**Magea13 MAGE family member A13, Mus musculus**

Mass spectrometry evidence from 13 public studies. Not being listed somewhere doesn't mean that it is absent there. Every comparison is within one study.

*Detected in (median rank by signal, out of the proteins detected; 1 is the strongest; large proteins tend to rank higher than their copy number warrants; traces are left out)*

* NSC-34 cells: #380 of 6300 (1 study)
* testis: #720 of 6600 (4 studies, 330 to 2700)
* ML-1 cells: #800 of 7000 (1 study)
* spermatogonia: #1100 of 4600 (1 study)
* morula: #1000 of 3300 (1 study)
* MH22a cells: #1700 of 6300 (1 study)

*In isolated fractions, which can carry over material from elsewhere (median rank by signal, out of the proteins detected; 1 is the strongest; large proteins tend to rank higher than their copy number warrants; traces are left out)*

* E0771 LM2 cells, plasma membrane: #600 of 3300 (1 study)

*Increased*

* mouse embryonic fibroblasts and early iPSC colonies during reprogramming with Yamanaka factors; day 3 vs day 0 of reprogramming, wild-type: 2.5x (n=3)

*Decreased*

* mouse embryonic fibroblasts and early iPSC colonies during reprogramming with Yamanaka factors; CYLD-deficient vs wild-type, day 3 of reprogramming: 4.1x (n=3)
* mouse embryonic fibroblasts and early iPSC colonies during reprogramming with Yamanaka factors; CYLD-deficient vs wild-type, day 4 of reprogramming: 3.1x (n=3)
* mouse embryonic stem cells (E14TG2a) differentiated towards epiblast-like cells; 72 h of epiblast-like cell induction vs untreated: quantified only in 0 min (n=4)

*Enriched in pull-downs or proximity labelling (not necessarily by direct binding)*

* affinity pull-downs from cultured mouse cells; TUBA4A pull-down vs GFP alone: 3.3x (n=8)